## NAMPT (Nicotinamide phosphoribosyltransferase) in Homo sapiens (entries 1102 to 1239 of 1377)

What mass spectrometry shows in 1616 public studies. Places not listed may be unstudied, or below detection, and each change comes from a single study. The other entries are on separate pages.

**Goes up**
- interferon alpha (500 U/mL, 16 h) vs untreated, in eGFP-expressing cells — human A549 cells with doxycycline-induced expression of a V5-tagged protein — 2.1-fold (n=3)
- dexamethasone (1 µM, 48 h) vs untreated — human A549 lung adenocarcinoma cells — 1.5-fold (n=4)
- influenza A virus infection (18 h) vs mock — human A549 cells — 1.6-fold (n=3)
- IFN-beta deltaS13 10x vs mock — human A549 lung epithelial cells carrying an ISG15-promoter Renilla reporter (AIR cells) — 1.9-fold (n=3)
- SARS-CoV-2 infection (24 h) vs uninfected — human A549-ACE2 cells — 1.4-fold (n=2)
- adrenocortical tumour vs normal adrenal tissue — adrenal gland tissue from children — 1.7-fold (n=32)
- nsp15 H235A EndoU mutant vs wild-type SARS-CoV-2 (72 h) — human stem cell-derived lung alveolar type II epithelial cells — 2-fold (n=3)
- nsp15 K290A EndoU mutant vs wild-type SARS-CoV-2 (72 h) — human stem cell-derived lung alveolar type II epithelial cells — 2-fold (n=3)
- TGS1 knockdown vs control shRNA — human acute myeloid leukaemia cells — 1.9-fold (n=3)
- inflammatory cytokines (TNF-alpha, IL-6, sIL-6R) vs untreated — culture medium of human articular cartilage explants — 11-fold (n=3, technical repeats)
- Crohn's disease affected area vs control — ascending colon biopsies from pediatric patients — 1.8-fold (n=32)
- ulcerative colitis affected area vs control — ascending colon biopsies from pediatric patients — 2.5-fold (n=30)
- Crohn's disease affected area vs non-affected area — ascending colon biopsies from pediatric patients — 1.6-fold (n=32)
- ulcerative colitis affected area vs non-affected area — ascending colon biopsies from pediatric patients — 2.5-fold (n=9)
- interferon-gamma vs untreated — immortalized fetal human astrocytes (SV40) — 1.7-fold (n=3)
- SARS-CoV-2 infection vs mock — primary human brain astrocytes cultured from healthy cortical tissue — 2.7-fold (n=3)
- HIV-1 and SARS-CoV-2 co-infection vs mock — primary human brain astrocytes cultured from healthy cortical tissue — 2.2-fold (n=3)
- EBV infection (2 days) vs uninfected — primary B cells isolated from human peripheral blood and cultured — 1.9-fold (n=3)
- EBV infection (4 days) vs uninfected — primary B cells isolated from human peripheral blood and cultured — 2.2-fold (n=3)
- EBV infection (7 days) vs uninfected — primary B cells isolated from human peripheral blood and cultured — 2.2-fold (n=3)
- EBV infection (14 days) vs uninfected — primary B cells isolated from human peripheral blood and cultured — 2.2-fold (n=3)
- EBV infection (28 days) vs uninfected — primary B cells isolated from human peripheral blood and cultured — 2.2-fold (n=3)
- Streptococcus pneumoniae D39 infection (16 h) vs uninfected — human BEAS-2B bronchial epithelial cells — 2.5-fold (n=3)
- leukocyte adhesion deficiency vs healthy — purified blood neutrophil granulocytes from humans — 2-fold (n=3)
- CHIR99021 plus IFN-gamma vs untreated — concentrated conditioned medium of human bone marrow-derived multipotent stromal cells cultured in serum-free medium — 1.5-fold (n=4)
- triple-negative breast tumor vs matched adjacent non-tumor tissue — surgically resected breast tissue from patients with triple-negative breast cancer — 2-fold (n=9)
- 20 µM E2 vs untreated — human BT474 breast cancer cells — 1.6-fold (n=4)
- BT-549 triple-negative breast cancer cells vs non-tumorigenic MCF-10A cells — human BT-549 breast cancer cells vs human MCF-10A breast epithelial cells — 7.4-fold (n=9)
- RS-35d (20 µM, 24 h) vs DMSO vehicle — human BxPC-3 pancreatic ductal adenocarcinoma cells — 2-fold (n=3)
- 3D culture vs 2D culture — human C3A hepatocellular carcinoma cells — 1.6-fold (n=3)
- TNFa-mix vs untreated — human Caco-2 cells — 3-fold (n=6)
- SARS-CoV-2 infection (24 h) vs mock — human Calu-3 cells — 2.4-fold (n=3)
- alpha variant SARS-CoV-2 (7 days) vs not infected — human Calu-3 lung adenocarcinoma cells — 1.4-fold (n=3)
- hESC-macrophage engraftment vs no macrophages, day 3 — engineered cardiac microtissues from human embryonic stem cell-derived cardiomyocytes and fibroblasts — 1.6-fold (n=7)
- anti-CD3/CD28 activation (12 h) vs unstimulated — human CD4+ T cells isolated from peripheral blood — 7.3-fold (n=3)
- anti-CD3/CD28 activation with IL-2 (12 h) vs unstimulated — human CD8+ T cells isolated from peripheral blood — 5-fold (n=3)
- anti-CD3/CD28 activation with IL-2 (24 h) vs unstimulated — human CD8+ T cells isolated from peripheral blood — 11-fold (n=3)
- 7 h after BCR stimulation vs before stimulation — primary chronic lymphocytic leukemia B cells from peripheral blood of patients, cultured ex vivo — 1.6-fold (n=6)
- 12 h after BCR stimulation vs before stimulation — primary chronic lymphocytic leukemia B cells from peripheral blood of patients, cultured ex vivo — 1.7-fold (n=6)
- 24 h after BCR stimulation vs before stimulation — primary chronic lymphocytic leukemia B cells from peripheral blood of patients, cultured ex vivo — 1.6-fold (n=6)
- 48 h after BCR stimulation vs before stimulation — primary chronic lymphocytic leukemia B cells from peripheral blood of patients, cultured ex vivo — 2.2-fold (n=6)
- 96 h after BCR stimulation vs before stimulation — primary chronic lymphocytic leukemia B cells from peripheral blood of patients, cultured ex vivo — 2.2-fold (n=6)
- colon tumour vs non-tumour mucosa — extracellular vesicles isolated from the interstitium of human colon tissue — 2.3-fold (n=10)
- primary colorectal cancer tumour vs normal colon tissue — formalin-fixed paraffin-embedded tissue from colorectal cancer patients — 2.4-fold (n=16)
- colorectal cancer tumor vs adjacent normal tissue — colon tissue from colorectal cancer patients — 1.6-fold (n=45)
- interferon gamma (600 ng/ml, 48 h) vs DMSO vehicle control — colorectal cancer patient-derived organoid cells expanded in culture — 3.5-fold (n=3)
- colorectal adenocarcinoma vs matched benign colonic mucosa — colorectal adenocarcinoma tissue of colorectal cancer patients vs colonic mucosa of colorectal cancer patients — 3.1-fold (n=15)
- rosiglitazone vs solvent control — adipocytes differentiated in culture from stromal vascular fraction cells of human subcutaneous adipose tissue — 2.6-fold (n=7)
- DRESS vs healthy skin — pan-cytokeratin-positive keratinocytes laser-microdissected from FFPE skin biopsies of people — 2.4-fold (n=5)
- toxic epidermal necrolysis vs healthy skin — pan-cytokeratin-positive keratinocytes laser-microdissected from FFPE skin biopsies of people — 3.1-fold (n=5)
- HSV-1 infection 36 h vs 0 h — human gingival fibroblasts cultured in vitro — 2.7-fold (n=3)
- HSV-1 infection 48 h vs 0 h — human gingival fibroblasts cultured in vitro — 2.7-fold (n=3)
- HSV-1 infection 72 h vs 0 h — human gingival fibroblasts cultured in vitro — 3.1-fold (n=3)
- 5 µM FRB44 vs untreated — patient-derived GNS166 glioma stem cells cultured as adherent neural stem cell cultures — 1.5-fold (n=4)
- YRDC knockdown vs control knockdown, both in high threonine medium — human GSC456 glioblastoma stem cells — 1.5-fold (n=4)
- USP18 knockout vs wild type, both treated with IFN — human HAP1 cells — 2.9-fold (n=3)
- IFNα2a vs untreated, in USP18 knockout — human HAP1 cells — 2.5-fold (n=3)
- E326K GCase overexpression vs empty vector — human Flp-In T-REx HEK293 cells inducibly expressing V5-FLAG-tagged GCase or empty vector — 1.4-fold (n=2)
- MVO26630 (AEP inhibitor, 24 h) vs untreated — human HEK293 cells — 1.5-fold (n=3)
- 14 days on 3D PDMS scaffolds vs day 0 — CD34-positive hematopoietic stem cells from mobilized peripheral blood of healthy donors, expanded in vitro — 1.5-fold (n=4)
- 10 µM tebufenpyrad (24 h) vs DMSO solvent control — culture medium of differentiated human HepaRG cells — 1.8-fold (n=3)
- MVA infection with cytosine arabinoside (18 h) vs mock-infected — human HFFF-TERT telomerase-immortalised foreskin fibroblasts — 1.3-fold (n=2)
- sodium butyrate (0.5 mM, 5 days) vs undifferentiated — human HL-60 clone 15 cells — 1.5-fold (n=4)
- sodium butyrate plus IL-5 (5 days) vs undifferentiated — human HL-60 clone 15 cells — 1.6-fold (n=4)
- miR-940 overexpression vs control pre-miR transfection — human HT-1080 fibrosarcoma cells — 1.6-fold (n=4)
- 10 µM DUBTAC A1 (48 h) vs DMSO — human Huh7 cells — 1.5-fold (n=3)
- dengue virus 2 infection vs mock, in empty-vector control cells — human Huh7.5 hepatoma cells transduced with lentivirus — 2.2-fold (n=5)
- Inflachromene (5 days) vs untreated — proliferative early-passage human IMR90 lung fibroblasts — 1.8-fold (n=3)
- iPSC 201B7 vs parental dermal fibroblasts — human induced pluripotent stem cells 201B7 vs human dermal fibroblasts HDF1388 in culture — 1.6-fold (n=3)
- lesional vs non-lesional skin of psoriasis patients — laser-microdissected inner epidermis (excluding stratum corneum) of human skin biopsies — 3-fold (n=8)
- lesional psoriasis skin vs healthy control skin — laser-microdissected inner epidermis (excluding stratum corneum) of human skin biopsies — 3.2-fold (n=8)
- Crohn's disease vs healthy control — intestinal biopsies (ileum or colon) from newly diagnosed, treatment-naive patients and healthy controls — 3-fold (n=67)
- TNFα and IL-1β stimulation (14 days) vs unstimulated — small extracellular vesicles from the supernatant of human iPSC-derived astrocytes — 3.7-fold (n=5)
- IFNγ plus LPS (48 h) vs untreated — macrophages differentiated from human induced pluripotent stem cells — 6.3-fold (n=3)
- IFNγ plus LPS vs IL-4 (48 h) — macrophages differentiated from human induced pluripotent stem cells — 5.7-fold (n=3)
- LPS (6 h) vs unstimulated — human iPSC-derived macrophages (KOLF2 line) differentiated in culture — 2.2-fold (n=3)
- LPS (24 h) vs unstimulated — human iPSC-derived macrophages (KOLF2 line) differentiated in culture — 8.6-fold (n=3)
- LPS (100 ng/ml, 24 h) vs untreated — human iPSC-derived microglia from healthy control lines — 8.3-fold (n=2, technical repeats)
- day 4 of differentiation vs day 0 iPSCs — human Ff-I01 iPSCs differentiated into hepatocyte-like cells in 2D culture — 1.4-fold (n=2)
- apical-out suspension culture vs Matrigel culture, both in differentiation medium for 6 days — human jejunal enteroids derived from adult stem cells — 2.3-fold (n=4)
- CTL019 CAR-T cells (3 days) vs no CAR-T cells, non-targeting control — human JeKo-1 mantle cell lymphoma cells with CRISPR activation — 2.2-fold (n=3)
- erdafitinib-resistant vs parental — human JMSU1 bladder cancer cells — 2.1-fold (n=3)
- ATP6V1E1 knockdown vs non-targeting control — lysosomes isolated by Lyso-IP from human K562 CRISPRi cells (total lysosomal extract) — 1.3-fold (n=3)
- 50 µM forskolin (24 h) vs ethanol solvent control — human KGN granulosa tumor cells — 1.7-fold (n=3)
- chromophobe renal cell carcinoma tumour vs adjacent healthy kidney tissue — adjacent non-tumour kidney tissue from patients with chromophobe renal cell carcinoma — 9.4-fold (n=10)
- severe alcohol-related hepatitis vs healthy liver — RIPA-insoluble protein fraction of human liver tissue — 2.4-fold (n=11)
- LNCaP prostate cancer cells vs benign RWPE-1 cells, both in MEM — human LNCaP prostate cancer cells vs human RWPE-1 benign prostate epithelial cells — 2.4-fold (n=3)
- 10 nM R1881 vs ethanol vehicle — human LNCaP cells grown in charcoal-stripped serum medium — 4.5-fold (n=3)
- lung adenocarcinoma vs matched adjacent normal lung — surgically resected lung tissue from lung adenocarcinoma patients — 3.4-fold (n=22)
- fibrotic honeycomb airways vs non-fibrotic control airways — airway cells laser-microdissected from human lung tissue sections — 1.6-fold (n=6)
- classical Hodgkin lymphoma cells vs small lymphocytic lymphoma cells — laser-microdissected cells from FFPE lymph node tissue of a patient with composite lymphoma — 2.2-fold (n=4, technical repeats)
- M1 macrophages vs monocytes — monocyte-derived myeloid cells from healthy human blood donors vs monocytes from healthy human blood donors — 6.4-fold (n=3)
- M2 macrophages vs monocytes — monocyte-derived myeloid cells from healthy human blood donors vs monocytes from healthy human blood donors — 2.6-fold (n=3)
- stimulation (anti-CD3/CD28, IL-12, IL-18, 18 h) vs IL-2 only — IL-2 expanded human MAIT cells isolated from blood and cultured — 2.3-fold (n=4)
- TGF-β1 (10 days) vs untreated — human MCF10A cells — 1.6-fold (n=2)
- MDA-MB-231 triple-negative breast cancer cells vs non-tumorigenic MCF-10A cells — human MDA-MB-231 breast cancer cells vs human MCF-10A breast epithelial cells — 2.4-fold (n=9)
- radioresistant vs parental (radiosensitive) — human MDA-MB-231 triple-negative breast cancer cells — 1.6-fold (n=3)
- day 2 vs day 0 of adipogenic induction, no inhibitor — human mesenchymal stem cells during induced adipogenic differentiation — 2.5-fold (n=3)
- doxycycline-induced EWSR1-FLI1 knockdown vs untreated — human MHH-ES-1 Ewing sarcoma cells with doxycycline-inducible EWSR1-FLI1 shRNA — 1.9-fold (n=3)
- 100 nM crenolanib vs DMSO control — extracellular vesicles secreted by human MOLM-14 acute myeloid leukemia cells — 1.3-fold (n=3)
- LPS (100 ng/ml, 4 h) vs unstimulated — CD14+ monocytes purified from human peripheral blood and cultured 4 h in RPMI with 5% FCS — 2-fold (n=5)
- M1 polarization (LPS + IFN-gamma) vs M2 polarization (IL-4 + IL-13) — in vitro polarized macrophages derived from blood monocytes of healthy donors — 3.4-fold (n=3)
- M2c (M-CSF, then IL-10) vs M1 (GM-CSF, then LPS and IFN-γ) — primary human monocyte-derived macrophages differentiated in vitro from blood CD14+ monocytes — 2-fold (n=4)
- ALKAL2 (24 h) vs untreated — human NB1 neuroblastoma cells — 1.6-fold (n=2)
- neutrophils from G-CSF-treated donors vs healthy donors — cytosol of neutrophils from human blood — 2.9-fold (n=3)
- PAR2 agonist AC 264613 (100 µM, 3 h) vs untreated — neutrophil extracellular traps released by human blood neutrophils — 2.2-fold (n=3)
- HPV8 E7 expression vs empty vector — human N/TERT keratinocytes grown on fibronectin-coated dishes for 96 h — 1.6-fold (n=6)
- ATG9A knockout vs sgGAL4 control — human OVCAR-8 ovarian cancer cells — 2-fold (n=3)
- pancreatic ductal adenocarcinoma vs normal — formalin-fixed paraffin-embedded pancreas tissue from people — 4-fold (n=9)
- 5 uM brequinar (7 days) vs DMSO — human PaTu-8902 pancreatic cancer cells — 2.7-fold (n=3)
- long-term zinc treatment vs untreated — human PC-3 prostate cancer cells — 3.4-fold (n=3)
- PC3 prostate cancer cells vs benign RWPE-1 cells, both in MEM — human PC3 prostate cancer cells vs human RWPE-1 benign prostate epithelial cells — 2.2-fold (n=3)
- compound T (48 h) vs DMSO — human PC3 cells — 1.9-fold (n=3)
- FLCN knockout vs FLCN wild-type — human RPTEC/TERT1 renal proximal tubular epithelial cells — 2-fold (n=3)
- salivary duct carcinoma vs non-tumoral tissue — FFPE salivary gland tissue from patients — 5.6-fold (n=3)
- rosiglitazone vs DMSO (4 days) — in vitro differentiated human SGBS adipocytes — 1.6-fold (n=4)
- 10 µM TBBPA vs DMSO (4 days) — in vitro differentiated human SGBS adipocytes — 1.9-fold (n=4)
- 10 µM TCBPA vs DMSO (4 days) — in vitro differentiated human SGBS adipocytes — 1.9-fold (n=4)
- rosiglitazone vs DMSO (8 days) — in vitro differentiated human SGBS adipocytes — 2-fold (n=3); this study has 4 more such comparisons
- differentiation for 10 days vs undifferentiated, wild type — human SH-SY5Y neuroblastoma cells — 2.3-fold (n=3)
- 3D culture vs 2D culture — human SK-HEP-1 hepatocellular carcinoma cells — 1.7-fold (n=4)
- psoriatic lesional skin vs healthy skin — skin biopsies of human volunteers and psoriasis patients — 33-fold (n=5)
- lesional vs normally looking skin of psoriasis patients — skin biopsies of human volunteers and psoriasis patients — 15-fold (n=5)
- skin incision vs contralateral non-incised skin — skin biopsies of human volunteers — 1.8-fold (n=21)
- 2 days after wounding vs 1 day after wounding — full-thickness skin biopsies from leg wounds of healthy older adults — 1.6-fold (n=14)
- 7 days after wounding vs 1 day after wounding — full-thickness skin biopsies from leg wounds of healthy older adults — 2.5-fold (n=14)
- periprosthetic joint infection vs non-infectious arthroplasty failure — sonicate fluid from arthroplasty components removed at revision surgery from people — 11-fold (n=24)
- chronic vs acute stimulation at day 6 — in vitro stimulated primary human T cells — 4.6-fold (n=3)
- chronic vs acute stimulation at day 8 — in vitro stimulated primary human T cells — 5.9-fold (n=3)
- GPX1 shRNA knockdown vs non-targeting control shRNA — human T-5H-FC#1 myxoid liposarcoma model cells transduced with lentiviral shRNA, grown as adherent monolayer cultures — 3.7-fold (n=3)
- LPS (100 ng/ml, 24 h) vs untreated — human THP-1 monocytic cells — 2.9-fold (n=3)
- interferon alpha (10 ng/mL, 16 h) vs untreated — human THP-1 monocytic cells — 1.4-fold (n=3)
- LPS (100 ng/ml, 8 h) vs unstimulated — PMA-differentiated human THP-1 cells expressing dCas9-KRAB (CRISPRi) — 1.5-fold (n=6)
- 40 nM bis-HTE-dd-cGAMP for 18 h vs untreated — human THP-1 monocytic cells — 2.1-fold (n=4)
- M1 polarisation (IFN-γ and LPS) vs unpolarised M0 — serum-free conditioned medium from PMA-differentiated human THP-1 macrophages — 3.7-fold (n=3)
- LPS + IFNγ (48 h) vs PBS control — PMA-differentiated human THP-1 macrophages — 4.1-fold (n=4)
- PMA-differentiated M0 macrophages vs undifferentiated THP-1 monocytes — PMA-differentiated human THP-1 macrophages vs human THP-1 cells — 2-fold (n=3)
- prostratin vs untreated — human U1 promonocytic cells latently infected with HIV-1 — 1.4-fold (n=3)